Proteins co-purifying with GFP-tagged Staufen from Drosophila melanogaster ovaries

Staufen is a double-stranded RNA-binding protein that transports oskar and bicoid mRNAs to the poles of the oocyte. GFP-tagged Staufen, expressed at near-physiological levels from a genomic fosmid, was immunopurified with an anti-GFP nanobody from RNase-treated whole-ovary lysates and compared with pull-downs from flies expressing GFP alone.

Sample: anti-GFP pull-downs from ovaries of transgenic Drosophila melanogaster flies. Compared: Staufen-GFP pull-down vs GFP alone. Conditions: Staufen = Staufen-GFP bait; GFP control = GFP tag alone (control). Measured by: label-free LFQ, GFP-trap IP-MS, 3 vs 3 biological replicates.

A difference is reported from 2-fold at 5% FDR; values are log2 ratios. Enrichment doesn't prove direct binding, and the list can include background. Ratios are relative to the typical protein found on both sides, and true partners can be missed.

Of 635 proteins compared, 19 were enriched.

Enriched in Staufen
gene name,name,log2 fold change
Dcr-2,Endoribonuclease Dcr-2,+5.6

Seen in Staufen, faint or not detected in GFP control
gene,protein name,replicates detected
stau,Maternal effect protein staufen,3/3
loqs,Protein Loquacious,3/3
DIP1,"DISCO interacting protein 1, isoform E",3/3
IKKepsilon,FI05319p,3/3
Cont,Contactin,3/3
coil,Coilin,3/3
SC35,LD32469p,3/3
nudC,Nuclear migration protein nudC,3/3
SmB,Small nuclear ribonucleoprotein-associated protein B,3/3
Cnot4,CCR4-NOT transcription complex subunit 4,3/3
Dmel\CG9641,LD20423p,3/3
Dmel\CG2852,Peptidyl-prolyl cis-trans isomerase,3/3
Ctps,CTP synthase,3/3
x16,Serine/arginine-rich splicing factor x16,3/3
ssx,Protein sex-lethal,3/3
Dmel\CG8607,Uncharacterized protein,3/3
Got1,"Aspartate aminotransferase, cytoplasmic",3/3
kri,Uracil phosphoribosyltransferase homolog,3/3

Besides the bait, the most distinctive partners belong to the RNA silencing machinery: Dicer-2, which is enriched about 48-fold, and its dsRNA-binding cofactor Loquacious, which is detected only with the bait. Several splicing-related proteins such as SC35, SmB and coilin are also detected only with the bait.